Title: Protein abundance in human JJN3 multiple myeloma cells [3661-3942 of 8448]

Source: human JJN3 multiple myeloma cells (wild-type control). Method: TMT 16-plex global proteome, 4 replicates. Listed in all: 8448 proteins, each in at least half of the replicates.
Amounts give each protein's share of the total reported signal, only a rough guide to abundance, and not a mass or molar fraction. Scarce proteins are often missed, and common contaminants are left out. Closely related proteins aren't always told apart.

3661. RAB22A, Ras-related protein Rab-22A — 70 ppm
3662. MSRA, Mitochondrial peptide methionine sulfoxide reductase — 70 ppm
3663. ZNF280D, Zinc finger protein 280D — 70 ppm
3664. ATG2A, Autophagy-related protein 2 homolog A — 70 ppm
3665. SENP3, Sentrin-specific protease 3 — 70 ppm
3666. BRD8, Bromodomain-containing protein 8 — 70 ppm
3667. KEAP1, Kelch-like ECH-associated protein 1 — 70 ppm
3668. TONSL, Tonsoku-like protein — 70 ppm
3669. TSC22D4, TSC22 domain family protein 4 — 70 ppm
3670. PNKP, Bifunctional polynucleotide phosphatase/kinase — 70 ppm
3671. CNOT9, CCR4-NOT transcription complex subunit 9 — 70 ppm
3672. BICRA, BRD4-interacting chromatin-remodeling complex-associated protein — 70 ppm
3673. TBCC, Tubulin-specific chaperone C — 70 ppm
3674. RPP38, Ribonuclease P protein subunit p38 — 70 ppm
3675. RBM8A, RNA-binding protein 8A — 70 ppm
3676. SEPHS1, Selenide, water dikinase 1 — 70 ppm
3677. ALKBH8, tRNA (carboxymethyluridine(34)-5-O)-methyltransferase ALKBH8 — 70 ppm
3678. ANO10, Anoctamin-10 — 70 ppm
3679. CAPN15, Calpain-15 — 70 ppm
3680. DYNLRB1/DYNLRB2, Dynein light chain roadblock-type 1 — 70 ppm
3681. SCARB2, Lysosome membrane protein 2 — 70 ppm
3682. BUB1, Mitotic checkpoint serine/threonine-protein kinase BUB1 — 70 ppm
3683. STOM, Stomatin — 70 ppm
3684. ABCB10, ATP-binding cassette sub-family B member 10, mitochondrial — 70 ppm
3685. ACBD6, Acyl-CoA-binding domain-containing protein 6 — 70 ppm
3686. RXRB, Retinoic acid receptor RXR-beta — 70 ppm
3687. CAPG, Macrophage-capping protein — 70 ppm
3688. EIF2AK3, Eukaryotic translation initiation factor 2-alpha kinase 3 — 70 ppm
3689. TBRG4, FAST kinase domain-containing protein 4 — 70 ppm
3690. TSEN54, tRNA-splicing endonuclease subunit Sen54 — 70 ppm
3691. RPRD1B, Regulation of nuclear pre-mRNA domain-containing protein 1B — 70 ppm
3692. UBL7, Ubiquitin-like protein 7 — 70 ppm
3693. RPS14, Small ribosomal subunit protein uS11 — 70 ppm
3694. ASF1A, Histone chaperone ASF1A — 70 ppm
3695. SEPTIN11, Septin-11 — 70 ppm
3696. NSUN4, 5-cytosine rRNA methyltransferase NSUN4 — 70 ppm
3697. GPAA1, GPI-anchor transamidase component GPAA1 — 70 ppm
3698. FRMD8, FERM domain-containing protein 8 — 70 ppm
3699. CASC3, Protein CASC3 — 70 ppm
3700. MAPK14, Mitogen-activated protein kinase 14 — 70 ppm
3701. CDK7, Cyclin-dependent kinase 7 — 70 ppm
3702. PALD1, Paladin — 69 ppm
3703. ERI3, ERI1 exoribonuclease 3 — 69 ppm
3704. ERCC3, General transcription and DNA repair factor IIH helicase/translocase subunit XPB — 69 ppm
3705. UBP1, Upstream-binding protein 1 — 69 ppm
3706. TRIT1, tRNA dimethylallyltransferase — 69 ppm
3707. TNFRSF8, Tumor necrosis factor receptor superfamily member 8 — 69 ppm
3708. OSBPL2, Oxysterol-binding protein-related protein 2 — 69 ppm
3709. COQ9, Ubiquinone biosynthesis protein COQ9, mitochondrial — 69 ppm
3710. PI4KB, Phosphatidylinositol 4-kinase beta — 69 ppm
3711. HYPK, Huntingtin-interacting protein K — 69 ppm
3712. JSRP1, Junctional sarcoplasmic reticulum protein 1 — 69 ppm
3713. TTC39C, Tetratricopeptide repeat protein 39C — 69 ppm
3714. CSPP1, Centrosome and spindle pole-associated protein 1 — 69 ppm
3715. GOLGA5, Golgin subfamily A member 5 — 69 ppm
3716. PRPF38B, Pre-mRNA-splicing factor 38B — 69 ppm
3717. TST, Thiosulfate sulfurtransferase — 69 ppm
3718. ZRSR2, U2 small nuclear ribonucleoprotein auxiliary factor 35 kDa subunit-related protein 2 — 69 ppm
3719. KIF18B, Kinesin-like protein KIF18B — 69 ppm
3720. MOCS3, Adenylyltransferase and sulfurtransferase MOCS3 — 69 ppm
3721. BUD23, 18S rRNA (guanine-N(7))-methyltransferase — 69 ppm
3722. TRA2B, Transformer-2 protein homolog beta — 69 ppm
3723. SEC24B, Protein transport protein Sec24B — 69 ppm
3724. WWP2, NEDD4-like E3 ubiquitin-protein ligase WWP2 — 69 ppm
3725. RPL29, Large ribosomal subunit protein eL29 — 69 ppm
3726. TNFRSF17, Tumor necrosis factor receptor superfamily member 17 — 69 ppm
3727. MAP3K7, Mitogen-activated protein kinase kinase kinase 7 — 69 ppm
3728. SMAP, Small acidic protein — 69 ppm
3729. LENG9, Leukocyte receptor cluster member 9 — 69 ppm
3730. ZZZ3, ZZ-type zinc finger-containing protein 3 — 69 ppm
3731. SPR, Sepiapterin reductase — 69 ppm
3732. NEK1, Serine/threonine-protein kinase Nek1 — 69 ppm
3733. PSMD8, 26S proteasome non-ATPase regulatory subunit 8 — 69 ppm
3734. OBI1, ORC ubiquitin ligase 1 — 69 ppm
3735. GCC1, GRIP and coiled-coil domain-containing protein 1 — 69 ppm
3736. RPL36, Large ribosomal subunit protein eL36 — 68 ppm
3737. N4BP2, NEDD4-binding protein 2 — 68 ppm
3738. PLXNC1, Plexin-C1 — 68 ppm
3739. METTL14, N(6)-adenosine-methyltransferase non-catalytic subunit METTL14 — 68 ppm
3740. SEC62, Translocation protein SEC62 — 68 ppm
3741. ATG5, Autophagy protein 5 — 68 ppm
3742. GTF3C2, General transcription factor 3C polypeptide 2 — 68 ppm
3743. VPS11, Vacuolar protein sorting-associated protein 11 homolog — 68 ppm
3744. SNX17, Sorting nexin-17 — 68 ppm
3745. RIC8A, Chaperone Ric-8A — 68 ppm
3746. DPH1, 2-(3-amino-3-carboxypropyl)histidine synthase subunit 1 — 68 ppm
3747. RNASEH2C, Ribonuclease H2 subunit C — 68 ppm
3748. ZKSCAN1, Zinc finger protein with KRAB and SCAN domains 1 — 68 ppm
3749. PCMTD1, Protein-L-isoaspartate O-methyltransferase domain-containing protein 1 — 68 ppm
3750. AUP1, Lipid droplet-regulating VLDL assembly factor AUP1 — 68 ppm
3751. AVEN, Cell death regulator Aven — 68 ppm
3752. PDZD8, PDZ domain-containing protein 8 — 68 ppm
3753. CCNT1, Cyclin-T1 — 68 ppm
3754. RBM15B, Putative RNA-binding protein 15B — 68 ppm
3755. AKAP17A, A-kinase anchor protein 17A — 68 ppm
3756. WDR48, WD repeat-containing protein 48 — 68 ppm
3757. COPE, Coatomer subunit epsilon — 68 ppm
3758. CLYBL, Citramalyl-CoA lyase, mitochondrial — 68 ppm
3759. LMBRD2, G-protein coupled receptor-associated protein LMBRD2 — 68 ppm
3760. ABCB7, Iron-sulfur clusters transporter ABCB7, mitochondrial — 68 ppm
3761. HS1BP3, HCLS1-binding protein 3 — 68 ppm
3762. LRCH4, Leucine-rich repeat and calponin homology domain-containing protein 4 — 68 ppm
3763. IRF5, Interferon regulatory factor 5 — 67 ppm
3764. BPNT2, Golgi-resident adenosine 3',5'-bisphosphate 3'-phosphatase — 67 ppm
3765. FKBP8, Peptidyl-prolyl cis-trans isomerase FKBP8 — 67 ppm
3766. LANCL2, LanC-like protein 2 — 67 ppm
3767. RPL38, Large ribosomal subunit protein eL38 — 67 ppm
3768. TCEAL3/TCEAL5, Transcription elongation factor A protein-like 3 — 67 ppm
3769. FOXK2, Forkhead box protein K2 — 67 ppm
3770. MRPL2, Large ribosomal subunit protein uL2m — 67 ppm
3771. VPS41, Vacuolar protein sorting-associated protein 41 homolog — 67 ppm
3772. MGAT5, Alpha-1,6-mannosylglycoprotein 6-beta-N-acetylglucosaminyltransferase A — 67 ppm
3773. UAP1L1, UDP-N-acetylhexosamine pyrophosphorylase-like protein 1 — 67 ppm
3774. LMTK2, Serine/threonine-protein kinase LMTK2 — 67 ppm
3775. PPCDC, Phosphopantothenoylcysteine decarboxylase — 67 ppm
3776. PLEKHH3, Pleckstrin homology domain-containing family H member 3 — 67 ppm
3777. QRICH1, Transcriptional regulator QRICH1 — 67 ppm
3778. MIEF1, Mitochondrial dynamics protein MIEF1 — 67 ppm
3779. EVI2B, Protein EVI2B — 67 ppm
3780. RHPN2, Rhophilin-2 — 67 ppm
3781. RPL18A, Large ribosomal subunit protein eL20 — 67 ppm
3782. SH3GLB2, Endophilin-B2 — 67 ppm
3783. CDK5, Cyclin-dependent kinase 5 — 67 ppm
3784. MED23, Mediator of RNA polymerase II transcription subunit 23 — 67 ppm
3785. ZNF330, Zinc finger protein 330 — 67 ppm
3786. ADARB1, Double-stranded RNA-specific editase 1 — 67 ppm
3787. CAMK1D, Calcium/calmodulin-dependent protein kinase type 1D — 67 ppm
3788. LARP1B, La-related protein 1B — 67 ppm
3789. SMG5, Nonsense-mediated mRNA decay factor SMG5 — 67 ppm
3790. SCARB1, Scavenger receptor class B member 1 — 67 ppm
3791. DPH6, Diphthine--ammonia ligase — 67 ppm
3792. MRPS15, Small ribosomal subunit protein uS15m — 67 ppm
3793. CTSA, Lysosomal protective protein — 67 ppm
3794. AMFR, E3 ubiquitin-protein ligase AMFR — 67 ppm
3795. DCUN1D5, DCN1-like protein 5 — 67 ppm
3796. RANBP10, Ran-binding protein 10 — 67 ppm
3797. CDC37L1, Hsp90 co-chaperone Cdc37-like 1 — 67 ppm
3798. SENP6, Sentrin-specific protease 6 — 67 ppm
3799. FLCN, Folliculin — 67 ppm
3800. CDCA8, Borealin — 67 ppm
3801. GPS1, COP9 signalosome complex subunit 1 — 67 ppm
3802. PDLIM7, PDZ and LIM domain protein 7 — 67 ppm
3803. PSMF1, Proteasome inhibitor PI31 subunit — 66 ppm
3804. DMD, Dystrophin — 66 ppm
3805. SLC29A1, Equilibrative nucleoside transporter 1 — 66 ppm
3806. CWC15, Spliceosome-associated protein CWC15 homolog — 66 ppm
3807. DDHD2, Triacylglycerol hydrolase DDHD2 — 66 ppm
3808. MICU1, Calcium uptake protein 1, mitochondrial — 66 ppm
3809. ANKS1A, Ankyrin repeat and SAM domain-containing protein 1A — 66 ppm
3810. NDUFS7, NADH dehydrogenase [ubiquinone] iron-sulfur protein 7, mitochondrial — 66 ppm
3811. PDPK1/PDPK2P, 3-phosphoinositide-dependent protein kinase 1 — 66 ppm
3812. NQO1, NAD(P)H dehydrogenase [quinone] 1 — 66 ppm
3813. SCLY, Selenocysteine lyase — 66 ppm
3814. PNISR, Arginine/serine-rich protein PNISR — 66 ppm
3815. WWP1, NEDD4-like E3 ubiquitin-protein ligase WWP1 — 66 ppm
3816. CLTB, Clathrin light chain B — 66 ppm
3817. NAF1, H/ACA ribonucleoprotein complex non-core subunit NAF1 — 66 ppm
3818. CTDSPL2, CTD small phosphatase-like protein 2 — 66 ppm
3819. PTPN2, Tyrosine-protein phosphatase non-receptor type 2 — 66 ppm
3820. ITGAV, Integrin alpha-V — 66 ppm
3821. RAB11A, Ras-related protein Rab-11A — 66 ppm
3822. CEP192, Centrosomal protein of 192 kDa — 66 ppm
3823. CWC27, Spliceosome-associated protein CWC27 homolog — 66 ppm
3824. TBC1D2B, TBC1 domain family member 2B — 66 ppm
3825. NUP37, Nucleoporin Nup37 — 66 ppm
3826. CYTIP, Cytohesin-interacting protein — 66 ppm
3827. PHPT1, 14 kDa phosphohistidine phosphatase — 66 ppm
3828. ALCAM, CD166 antigen — 66 ppm
3829. NCEH1, Neutral cholesterol ester hydrolase 1 — 66 ppm
3830. CCDC90B, Coiled-coil domain-containing protein 90B, mitochondrial — 66 ppm
3831. UBLCP1, Ubiquitin-like domain-containing CTD phosphatase 1 — 66 ppm
3832. JAGN1, Protein jagunal homolog 1 — 66 ppm
3833. NBEAL1, Neurobeachin-like protein 1 — 65 ppm
3834. MTPN, Myotrophin — 65 ppm
3835. GLTP, Glycolipid transfer protein — 65 ppm
3836. ARPC4, Actin-related protein 2/3 complex subunit 4 — 65 ppm
3837. MLLT6, Protein AF-17 — 65 ppm
3838. DSN1, Kinetochore-associated protein DSN1 homolog — 65 ppm
3839. RBM45, RNA-binding protein 45 — 65 ppm
3840. PFDN5, Prefoldin subunit 5 — 65 ppm
3841. MYG1, MYG1 exonuclease — 65 ppm
3842. KDM6A, Lysine-specific demethylase 6A — 65 ppm
3843. ATAD3B, ATPase family AAA domain-containing protein 3B — 65 ppm
3844. TRMT61B, tRNA (adenine(58)-N(1))-methyltransferase, mitochondrial — 65 ppm
3845. CALCOCO2, Calcium-binding and coiled-coil domain-containing protein 2 — 65 ppm
3846. RING1, E3 ubiquitin-protein ligase RING1 — 65 ppm
3847. DPH5, Diphthine methyl ester synthase — 65 ppm
3848. RNF25, E3 ubiquitin-protein ligase RNF25 — 65 ppm
3849. ZMAT2, Zinc finger matrin-type protein 2 — 65 ppm
3850. ARL1, ADP-ribosylation factor-like protein 1 — 65 ppm
3851. NMRAL1, NmrA-like family domain-containing protein 1 — 65 ppm
3852. MED28, Mediator of RNA polymerase II transcription subunit 28 — 65 ppm
3853. CSRP1, Cysteine and glycine-rich protein 1 — 65 ppm
3854. EIF3K, Eukaryotic translation initiation factor 3 subunit K — 65 ppm
3855. FCHO1, F-BAR domain only protein 1 — 65 ppm
3856. ECD, Protein ecdysoneless homolog — 65 ppm
3857. SLC35B2, Adenosine 3'-phospho 5'-phosphosulfate transporter 1 — 65 ppm
3858. EXOSC8, Exosome complex component RRP43 — 65 ppm
3859. CASK, Peripheral plasma membrane protein CASK — 65 ppm
3860. TRIP10, Cdc42-interacting protein 4 — 65 ppm
3861. INTS5, Integrator complex subunit 5 — 65 ppm
3862. WDR7, WD repeat-containing protein 7 — 65 ppm
3863. CHCHD2/CHCHD2P9, Coiled-coil-helix-coiled-coil-helix domain-containing protein 2 — 65 ppm
3864. PSMB4, Proteasome subunit beta type-4 — 65 ppm
3865. HLA-DPB1, HLA class II histocompatibility antigen, DP beta 1 chain — 65 ppm
3866. MSTO1, Protein misato homolog 1 — 65 ppm
3867. RAB29, Ras-related protein Rab-7L1 — 65 ppm
3868. GLT8D1, Glycosyltransferase 8 domain-containing protein 1 — 65 ppm
3869. TOP3B, DNA topoisomerase 3-beta-1 — 65 ppm
3870. ENOPH1, Enolase-phosphatase E1 — 65 ppm
3871. LRIG1, Leucine-rich repeats and immunoglobulin-like domains protein 1 — 65 ppm
3872. STX8, Syntaxin-8 — 65 ppm
3873. PIK3CB, Phosphatidylinositol 4,5-bisphosphate 3-kinase catalytic subunit beta isoform — 65 ppm
3874. CEP85, Centrosomal protein of 85 kDa — 65 ppm
3875. CHMP2B, Charged multivesicular body protein 2b — 64 ppm
3876. DSCC1, Sister chromatid cohesion protein DCC1 — 64 ppm
3877. SPCS3, Signal peptidase complex subunit 3 — 64 ppm
3878. MAN1A1, Mannosyl-oligosaccharide 1,2-alpha-mannosidase IA — 64 ppm
3879. TNFRSF1B, Tumor necrosis factor receptor superfamily member 1B — 64 ppm
3880. SENP1, Sentrin-specific protease 1 — 64 ppm
3881. ZNF770, Zinc finger protein 770 — 64 ppm
3882. FSAF1, 40S small subunit processome assembly factor 1 — 64 ppm
3883. MVB12A, Multivesicular body subunit 12A — 64 ppm
3884. INTS15, Integrator complex subunit 15 — 64 ppm
3885. POLD2, DNA polymerase delta subunit 2 — 64 ppm
3886. HMBS, Porphobilinogen deaminase — 64 ppm
3887. UBE2G1, Ubiquitin-conjugating enzyme E2 G1 — 64 ppm
3888. PCYOX1, Prenylcysteine oxidase 1 — 64 ppm
3889. EXOSC2, Exosome complex component RRP4 — 64 ppm
3890. SNAPC4, snRNA-activating protein complex subunit 4 — 64 ppm
3891. HSPA13, Heat shock 70 kDa protein 13 — 64 ppm
3892. ARHGAP11A, Rho GTPase-activating protein 11A — 64 ppm
3893. NDUFB10, NADH dehydrogenase [ubiquinone] 1 beta subcomplex subunit 10 — 64 ppm
3894. CCDC51, Mitochondrial potassium channel — 64 ppm
3895. C15orf39, Uncharacterized protein C15orf39 — 64 ppm
3896. SPC24, Kinetochore protein Spc24 — 64 ppm
3897. RELB, Transcription factor RelB — 64 ppm
3898. OCIAD2, OCIA domain-containing protein 2 — 64 ppm
3899. HSP90AB2P, Putative heat shock protein HSP 90-beta 2 — 64 ppm
3900. VPS45, Vacuolar protein sorting-associated protein 45 — 64 ppm
3901. FIBP, Acidic fibroblast growth factor intracellular-binding protein — 64 ppm
3902. EMD, Emerin — 64 ppm
3903. LRP8, Low-density lipoprotein receptor-related protein 8 — 64 ppm
3904. CD47, Leukocyte surface antigen CD47 — 64 ppm
3905. RBBP8, DNA endonuclease RBBP8 — 64 ppm
3906. PIAS2, E3 SUMO-protein ligase PIAS2 — 64 ppm
3907. GMFB, Glia maturation factor beta — 63 ppm
3908. ADAT1, tRNA-specific adenosine deaminase 1 — 63 ppm
3909. GAB1, GRB2-associated-binding protein 1 — 63 ppm
3910. ODR4, Protein odr-4 homolog — 63 ppm
3911. AVL9, Late secretory pathway protein AVL9 homolog — 63 ppm
3912. JRK, Jerky protein homolog — 63 ppm
3913. DHPS, Deoxyhypusine synthase — 63 ppm
3914. INTS11, Integrator complex subunit 11 — 63 ppm
3915. UQCRB, Cytochrome b-c1 complex subunit 7 — 63 ppm
3916. GGA1, ADP-ribosylation factor-binding protein GGA1 — 63 ppm
3917. RINT1, RAD50-interacting protein 1 — 63 ppm
3918. EXT2, Exostosin-2 — 63 ppm
3919. SHPK, Sedoheptulokinase — 63 ppm
3920. ICE1, Little elongation complex subunit 1 — 63 ppm
3921. PAFAH1B3, Platelet-activating factor acetylhydrolase IB subunit alpha1 — 63 ppm
3922. UNK, RING finger protein unkempt homolog — 63 ppm
3923. ICA1, Islet cell autoantigen 1 — 63 ppm
3924. CLK3, Dual specificity protein kinase CLK3 — 63 ppm
3925. MRPL21, Large ribosomal subunit protein bL21m — 63 ppm
3926. MRPS25, Small ribosomal subunit protein mS25 — 63 ppm
3927. SDE2, Splicing regulator SDE2 — 63 ppm
3928. CDC34, Ubiquitin-conjugating enzyme E2 R1 — 63 ppm
3929. TADA3, Transcriptional adapter 3 — 63 ppm
3930. AFF4, AF4/FMR2 family member 4 — 63 ppm
3931. MBLAC2, Acyl-coenzyme A thioesterase MBLAC2 — 63 ppm
3932. AAMP, Angio-associated migratory cell protein — 63 ppm
3933. CRACR2A, EF-hand calcium-binding domain-containing protein 4B — 63 ppm
3934. TXNL4A, Thioredoxin-like protein 4A — 63 ppm
3935. UCK2, Uridine-cytidine kinase 2 — 63 ppm
3936. TMED10, Transmembrane emp24 domain-containing protein 10 — 63 ppm
3937. TPMT, Thiopurine S-methyltransferase — 63 ppm
3938. CWC25, Pre-mRNA-splicing factor CWC25 homolog — 63 ppm
3939. ADI1, Acireductone dioxygenase — 63 ppm
3940. AFF1, AF4/FMR2 family member 1 — 63 ppm
3941. MAIP1, m-AAA protease-interacting protein 1, mitochondrial — 63 ppm
3942. PYM1, Partner of Y14 and mago — 62 ppm